**bfr2, Protein bfr2 in Schizosaccharomyces pombe**

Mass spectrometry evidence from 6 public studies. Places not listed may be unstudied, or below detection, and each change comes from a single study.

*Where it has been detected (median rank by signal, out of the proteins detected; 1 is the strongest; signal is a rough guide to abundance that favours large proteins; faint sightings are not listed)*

cultured cells [rank 1600 of 2400 (3 studies, 1400 to 1600)]

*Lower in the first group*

Schizosaccharomyces pombe whole-cell lysates; phosphate-free medium for 4 h vs before starvation: 1.5x
Schizosaccharomyces pombe whole-cell lysates; phosphate-free medium for 8 h vs before starvation: 1.9x
Schizosaccharomyces pombe whole-cell lysates; phosphate-free medium for 12 h vs before starvation: 2x
Schizosaccharomyces pombe whole-cell lysates; phosphate-free medium for 24 h vs before starvation: 1.9x
culture medium of Schizosaccharomyces pombe cells grown in defined synthetic medium for 12 h; phosphate starvation for 12 h vs phosphate-replete medium: 2x (n=3)

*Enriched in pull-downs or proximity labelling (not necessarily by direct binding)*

anti-GFP pull-downs from fission yeast cells; Hap2-GFP pull-down vs untagged control: 2.1x (n=3)